Gallus gallus NADB-LER2, NADB-LER2

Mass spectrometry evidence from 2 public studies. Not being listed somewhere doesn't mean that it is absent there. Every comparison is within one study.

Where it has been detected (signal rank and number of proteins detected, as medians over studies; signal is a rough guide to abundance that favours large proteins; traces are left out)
DT40 cells — #780 of 4100 (1 study)
liver — #2000 of 5300 (1 study)

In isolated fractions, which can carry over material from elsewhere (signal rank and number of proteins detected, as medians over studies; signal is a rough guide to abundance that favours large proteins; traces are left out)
DT40 cells, chromatin — #720 of 4200 (1 study)